# Polar metabolites in PTEN/TP53/CDKN2A/CDKN2B-knockout versus wild-type human brain organoids at one month

CRISPR/Cas9 was used to knock out PTEN, TP53, CDKN2A and CDKN2B in human iPSCs, a combination of losses common in glioblastoma. CDKN2A encodes the CDK4/6 inhibitor p16INK4a as well as p14ARF, and CDKN2B encodes the CDK4/6 inhibitor p15INK4b. Organoids from these cells and from the unedited parent line were grown for one month, and whole-organoid polar metabolites were profiled by HILIC LC-MS in positive mode.

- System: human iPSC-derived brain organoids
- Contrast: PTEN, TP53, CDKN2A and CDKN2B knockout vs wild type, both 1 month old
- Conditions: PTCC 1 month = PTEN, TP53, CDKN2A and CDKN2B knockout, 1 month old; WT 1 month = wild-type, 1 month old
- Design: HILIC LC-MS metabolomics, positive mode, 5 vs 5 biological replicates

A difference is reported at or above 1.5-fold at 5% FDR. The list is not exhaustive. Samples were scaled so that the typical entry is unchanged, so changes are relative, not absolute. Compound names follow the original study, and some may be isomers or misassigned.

Of 39 compounds tested, 3 were higher and 3 lower in “PTCC 1 month” than in “WT 1 month”.

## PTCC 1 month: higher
CDP-choline: 4.3-fold, 5/5 agree; Cytidine: 2-fold, 5/5 agree; AMP: 2-fold, 5/5 agree.

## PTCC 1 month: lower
Taurine: 2.5-fold, 5/5 agree; CAR 3:0: 2.5-fold, 5/5 agree; Creatinine: 2.2-fold, 5/5 agree.

CDP-choline rises most clearly, together with cytidine and AMP. CDP-choline is made from CTP and phosphocholine in the Kennedy pathway for phosphatidylcholine. Organoids lacking only PTEN and TP53, or also NF1, show much of the same shift at this age, so it is not specific to CDKN2A/B loss.